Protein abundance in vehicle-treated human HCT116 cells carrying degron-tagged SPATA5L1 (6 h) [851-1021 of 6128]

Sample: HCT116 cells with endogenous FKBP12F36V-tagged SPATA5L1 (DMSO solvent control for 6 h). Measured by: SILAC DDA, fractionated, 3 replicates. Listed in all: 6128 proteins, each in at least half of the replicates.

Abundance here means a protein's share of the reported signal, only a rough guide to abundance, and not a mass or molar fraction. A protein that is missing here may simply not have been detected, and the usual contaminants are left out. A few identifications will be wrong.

- Protein S100-A11 (S100A11) | 250 ppm
- Dipeptidyl peptidase 3 (DPP3) | 250 ppm
- Large ribosomal subunit protein eL30 (RPL30) | 250 ppm
- Gelsolin (GSN) | 250 ppm
- Aldo-keto reductase family 1 member A1 (AKR1A1) | 250 ppm
- Acetyl-CoA carboxylase 1 (ACACA) | 250 ppm
- Cyclin-dependent kinase 11B (CDK11B) | 250 ppm
- Transforming protein RhoA (RHOA) | 250 ppm
- G-rich sequence factor 1 (GRSF1) | 250 ppm
- Serine/arginine-rich splicing factor 9 (SRSF9) | 250 ppm
- RNA-binding protein 12 (RBM12) | 250 ppm
- MICOS complex subunit MIC19 (CHCHD3) | 250 ppm
- Chloride intracellular channel protein 4 (CLIC4) | 250 ppm
- RNA transcription, translation and transport factor protein (RTRAF) | 250 ppm
- Ferritin heavy chain (FTH1) | 240 ppm
- Probable ATP-dependent RNA helicase DDX23 (DDX23) | 240 ppm
- Nucleosome assembly protein 1-like 4 (NAP1L4) | 240 ppm
- Ras-related C3 botulinum toxin substrate 1 (RAC1) | 240 ppm
- Sepiapterin reductase (SPR) | 240 ppm
- Transcription elongation factor A protein 1 (TCEA1) | 240 ppm
- UDP-glucose:glycoprotein glucosyltransferase 1 (UGGT1) | 240 ppm
- Protein diaphanous homolog 1 (DIAPH1) | 240 ppm
- WD repeat-containing protein 36 (WDR36) | 240 ppm
- Apoptosis inhibitor 5 (API5) | 240 ppm
- Replication factor C subunit 2 (RFC2) | 240 ppm
- Probable ATP-dependent RNA helicase DDX27 (DDX27) | 240 ppm
- Haloacid dehalogenase-like hydrolase domain-containing 5 (HDHD5) | 240 ppm
- Caveolae-associated protein 1 (CAVIN1) | 240 ppm
- Protein CDV3 homolog (CDV3) | 240 ppm
- NADH dehydrogenase [ubiquinone] 1 alpha subcomplex subunit 8 (NDUFA8) | 240 ppm
- Guanine nucleotide-binding protein G(I)/G(S)/G(T) subunit beta-1 (GNB1) | 240 ppm
- Guanine deaminase (GDA) | 240 ppm
- Nuclear pore complex protein Nup133 (NUP133) | 240 ppm
- Prostaglandin E synthase 3 (PTGES3) | 240 ppm
- Large proline-rich protein BAG6 (BAG6) | 240 ppm
- Aminoacyl tRNA synthase complex-interacting multifunctional protein 2 (AIMP2) | 240 ppm
- N-alpha-acetyltransferase 10 (NAA10) | 240 ppm
- Pyridoxal kinase (PDXK) | 240 ppm
- Muscleblind-like protein 1 (MBNL1) | 240 ppm
- Protein arginine N-methyltransferase 1 (PRMT1) | 240 ppm
- Double-stranded RNA-binding protein Staufen homolog 1 (STAU1) | 240 ppm
- Acetyl-CoA acetyltransferase, cytosolic (ACAT2) | 240 ppm
- Argininosuccinate synthase (ASS1) | 240 ppm
- Reticulocalbin-1 (RCN1) | 240 ppm
- Uridine 5'-monophosphate synthase (UMPS) | 240 ppm
- U3 small nucleolar RNA-associated protein 18 homolog (UTP18) | 240 ppm
- Shootin-1 (SHTN1) | 240 ppm
- Acyl-CoA-binding protein (DBI) | 240 ppm
- Leukocyte elastase inhibitor (SERPINB1) | 240 ppm
- Importin subunit alpha-1 (KPNA2) | 240 ppm
- Serine/arginine-rich splicing factor 11 (SRSF11) | 230 ppm
- Fatty acid CoA ligase Acsl3 (ACSL3) | 230 ppm
- Glutaminase kidney isoform, mitochondrial (GLS) | 230 ppm
- CCA tRNA nucleotidyltransferase 1, mitochondrial (TRNT1) | 230 ppm
- Pre-mRNA-processing factor 6 (PRPF6) | 230 ppm
- Phenylalanine--tRNA ligase alpha subunit (FARSA) | 230 ppm
- Adipocyte plasma membrane-associated protein (APMAP) | 230 ppm
- Cathepsin B (CTSB) | 230 ppm
- Protein LYRIC (MTDH) | 230 ppm
- Ubiquitin carboxyl-terminal hydrolase 39 (USP39) | 230 ppm
- Ephrin type-A receptor 2 (EPHA2) | 230 ppm
- Succinate--CoA ligase [ADP/GDP-forming] subunit alpha, mitochondrial (SUCLG1) | 230 ppm
- Exosome complex exonuclease RRP44 (DIS3) | 230 ppm
- Golgin subfamily B member 1 (GOLGB1) | 230 ppm
- Catalase (CAT) | 230 ppm
- Tyrosine-protein kinase BAZ1B (BAZ1B) | 230 ppm
- Actin-related protein 3 (ACTR3) | 230 ppm
- NADH dehydrogenase [ubiquinone] flavoprotein 1, mitochondrial (NDUFV1) | 230 ppm
- Small ribosomal subunit protein mS29 (DAP3) | 230 ppm
- Splicing factor U2AF 35 kDa subunit (U2AF1/U2AF1L4) | 230 ppm
- U2 small nuclear ribonucleoprotein A' (SNRPA1) | 230 ppm
- AP-3 complex subunit delta-1 (AP3D1) | 230 ppm
- Ladinin-1 (LAD1) | 230 ppm
- Prolyl endopeptidase (PREP) | 230 ppm
- Importin-4 (IPO4) | 230 ppm
- Signal transducer and activator of transcription 1-alpha/beta (STAT1) | 230 ppm
- Transducin beta-like protein 3 (TBL3) | 230 ppm
- Peroxisomal multifunctional enzyme type 2 (HSD17B4) | 230 ppm
- Serine/threonine-protein phosphatase PGAM5, mitochondrial (PGAM5) | 230 ppm
- Galectin-3 (LGALS3) | 230 ppm
- Small ribosomal subunit protein eS8 (RPS8) | 230 ppm
- NADH dehydrogenase [ubiquinone] iron-sulfur protein 3, mitochondrial (NDUFS3) | 220 ppm
- Phosphatidylinositol transfer protein beta isoform (PITPNB) | 220 ppm
- Microtubule actin crosslinking factor 1 (MACF1) | 220 ppm
- TATA-binding protein-associated factor 2N (TAF15) | 220 ppm
- Proteasome activator complex subunit 2 (PSME2) | 220 ppm
- Small ribosomal subunit protein mS27 (MRPS27) | 220 ppm
- Eukaryotic translation initiation factor 5 (EIF5) | 220 ppm
- ATP-dependent RNA helicase DDX18 (DDX18) | 220 ppm
- Destrin (DSTN) | 220 ppm
- Exosome complex component 10 (EXOSC10) | 220 ppm
- Large ribosomal subunit protein uL30m (MRPL30) | 220 ppm
- CD9 antigen (CD9) | 220 ppm
- Very-long-chain enoyl-CoA reductase (TECR) | 220 ppm
- Small ribosomal subunit protein eS24 (RPS24) | 220 ppm
- Histone deacetylase 1 (HDAC1) | 220 ppm
- NAD(P)H-hydrate epimerase (NAXE) | 220 ppm
- Ubiquitin recognition factor in ER-associated degradation protein 1 (UFD1) | 220 ppm
- Huntingtin-interacting protein K (HYPK) | 220 ppm
- Protein SDA1 homolog (SDAD1) | 220 ppm
- Protein FAM3C (FAM3C) | 220 ppm
- Ubiquitin thioesterase OTUB1 (OTUB1) | 220 ppm
- Small nuclear ribonucleoprotein-associated proteins B and B' (SNRPB/SNRPN) | 220 ppm
- Eukaryotic translation initiation factor 3 subunit M (EIF3M) | 220 ppm
- Protein SGT1 homolog (SUGT1) | 220 ppm
- Large ribosomal subunit protein eL14 (RPL14) | 220 ppm
- SWI/SNF complex subunit SMARCC2 (SMARCC2) | 220 ppm
- Enhancer of rudimentary homolog (ERH) | 220 ppm
- Cell division control protein 42 homolog (CDC42) | 220 ppm
- Small ribosomal subunit protein uS14 (RPS29) | 220 ppm
- Histone-binding protein RBBP7 (RBBP7) | 220 ppm
- ATP-dependent RNA helicase DDX19A (DDX19A) | 220 ppm
- General transcription factor IIF subunit 2 (GTF2F2) | 220 ppm
- Proteasome subunit beta type-7 (PSMB7) | 220 ppm
- U3 small nucleolar RNA-interacting protein 2 (RRP9) | 220 ppm
- Adenylate kinase isoenzyme 1 (AK1) | 220 ppm
- NADH dehydrogenase [ubiquinone] 1 beta subcomplex subunit 10 (NDUFB10) | 220 ppm
- COP9 signalosome complex subunit 4 (COPS4) | 210 ppm
- Nascent polypeptide-associated complex subunit alpha (NACA) | 210 ppm
- Platelet-activating factor acetylhydrolase IB subunit alpha1 (PAFAH1B3) | 210 ppm
- RNA-binding protein FXR1 (FXR1) | 210 ppm
- Acylglycerol kinase, mitochondrial (AGK) | 210 ppm
- Proteasome subunit beta type-5 (PSMB5) | 210 ppm
- Unconventional myosin-Ib (MYO1B) | 210 ppm
- Luc7-like protein 3 (LUC7L3) | 210 ppm
- Spliceosome associated factor 3, U4/U6 recycling protein (SART3) | 210 ppm
- Catechol O-methyltransferase (COMT) | 210 ppm
- mRNA turnover protein 4 homolog (MRTO4) | 210 ppm
- Protein phosphatase methylesterase 1 (PPME1) | 210 ppm
- NADH dehydrogenase [ubiquinone] 1 alpha subcomplex subunit 13 (NDUFA13) | 210 ppm
- Mitochondrial carrier homolog 2 (MTCH2) | 210 ppm
- Nucleolar GTP-binding protein 2 (GNL2) | 210 ppm
- Vacuolar protein sorting-associated protein 29 (VPS29) | 210 ppm
- General transcription factor II-I (GTF2I) | 210 ppm
- RNA-binding protein 4 (RBM4) | 210 ppm
- Mitochondrial import receptor subunit TOM34 (TOMM34) | 210 ppm
- A0A0B4J2E5 | 210 ppm
- Catenin alpha-2 (CTNNA2) | 210 ppm
- Thymidylate kinase (DTYMK) | 210 ppm
- Eukaryotic translation initiation factor 3 subunit D (EIF3D) | 210 ppm
- Regulation of nuclear pre-mRNA domain-containing protein 1A (RPRD1A) | 210 ppm
- Cathepsin D (CTSD) | 210 ppm
- ATP-dependent RNA helicase DDX54 (DDX54) | 210 ppm
- Caldesmon (CALD1) | 210 ppm
- Nucleolar protein 14 (NOP14) | 210 ppm
- Prefoldin subunit 2 (PFDN2) | 210 ppm
- ATP synthase peripheral stalk subunit b, mitochondrial (ATP5PB) | 210 ppm
- 4-trimethylaminobutyraldehyde dehydrogenase (ALDH9A1) | 210 ppm
- Ubiquitin carboxyl-terminal hydrolase 14 (USP14) | 210 ppm
- MKI67 FHA domain-interacting nucleolar phosphoprotein (NIFK) | 210 ppm
- Signal recognition particle subunit SRP72 (SRP72) | 210 ppm
- RNA-binding protein FUS (FUS) | 210 ppm
- Cytochrome c (CYCS) | 210 ppm
- Succinate dehydrogenase [ubiquinone] iron-sulfur subunit, mitochondrial (SDHB) | 210 ppm
- Glutathione synthetase (GSS) | 210 ppm
- High mobility group protein B3 (HMGB3) | 210 ppm
- ATP-binding cassette sub-family F member 1 (ABCF1) | 200 ppm
- Clathrin interactor 1 (CLINT1) | 200 ppm
- Nuclear factor NF-kappa-B p100 subunit (NFKB2) | 200 ppm
- Probable rRNA-processing protein EBP2 (EBNA1BP2) | 200 ppm
- Cleavage and polyadenylation specificity factor subunit 6 (CPSF6) | 200 ppm
- Calumenin (CALU) | 200 ppm
- Cadherin-3 (CDH3) | 200 ppm
- EF-hand domain-containing protein D2 (EFHD2) | 200 ppm
- Putative heat shock protein HSP 90-beta 2 (HSP90AB2P) | 200 ppm
- F-actin-capping protein subunit beta (CAPZB) | 200 ppm
- Small ribosomal subunit protein uS8 (RPS15A) | 200 ppm
- Prefoldin subunit 5 (PFDN5) | 200 ppm
- L-xylulose reductase (DCXR) | 200 ppm
- Protein kinase C and casein kinase substrate in neurons protein 2 (PACSIN2) | 200 ppm
- Calpain-2 catalytic subunit (CAPN2) | 200 ppm